# Mus musculus Mup5, Major urinary protein 5

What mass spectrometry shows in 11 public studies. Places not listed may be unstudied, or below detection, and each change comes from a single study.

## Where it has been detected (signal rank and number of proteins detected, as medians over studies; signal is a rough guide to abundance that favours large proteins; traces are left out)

- oral lavage: #8 of 200 (1 study)
- saliva: #39 of 2700 (1 study)
- tear fluid: #35 of 1300 (2 studies, 18 to 52)
- urine: #44 of 600 (6 studies, 19 to 140)
- sublingual gland: #2300 of 3900 (1 study)
- submandibular gland: #2300 of 3900 (1 study)

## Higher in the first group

- 4 weeks of hormone pellet vs before treatment, in urine of mice: 2.2× (n=8)

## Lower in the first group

- proximal tubule megalin deletion vs Cre-negative control, before cardiac arrest and CPR, in 24 h urine collections from adult LRP2(fl/fl);apoE-Cre mice: 3.5× (n=2)